Title: Protein translocase subunit SecY (secY), Bacillus subtilis [P16336]

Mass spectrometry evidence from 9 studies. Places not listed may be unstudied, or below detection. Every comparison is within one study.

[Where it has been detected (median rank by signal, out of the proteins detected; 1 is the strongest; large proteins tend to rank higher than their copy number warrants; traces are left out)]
- cultured cells	no. 640 of 1700 (6 studies, 400 to 1000)
- spores	no. 940 of 1500 (2 studies, 890 to 1000)
- pellicle biofilm	no. 1200 of 2500 (1 study)

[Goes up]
- 60 min at 54 °C vs before heat shock, wild type — Bacillus subtilis cultures grown in LB medium at 37 °C — 2.5-fold (n=3)
- ymcA deletion vs wild type, before heat shock — Bacillus subtilis cultures grown in LB medium at 37 °C — 4.5-fold (n=3)

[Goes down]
- 3% ethanol (60 min) vs untreated — Bacillus subtilis PY79 wild-type cells — 1.7-fold (n=3)
- 3% ethanol (60 min) vs untreated, in stressosome deletion strain — Bacillus subtilis PY79 cells with clean deletion of rsbRA-rsbS and all other stressosome components — 1.8-fold (n=3)
- 3% ethanol (60 min) vs untreated, in rsbRA/rsbS stop-codon strain — Bacillus subtilis PY79 cells with stop codons in rsbRA and rsbS and deletion of other stressosome components — 2.6-fold (n=3)
- transition phase vs late exponential phase, ymcA deletion — Bacillus subtilis 168 cells grown in LB — 1.6-fold (n=4)
- transition phase vs late exponential phase, (p)ppGpp0 mutant — Bacillus subtilis 168 cells grown in LB — 1.5-fold (n=4)
- ymcA deletion vs (p)ppGpp0 parent, late exponential phase — Bacillus subtilis 168 cells grown in LB — 1.6-fold (n=4)
- 20 h vs 8 h of biofilm growth — pellicle biofilm of Bacillus subtilis NCIB 3610 — 1.9-fold (n=3)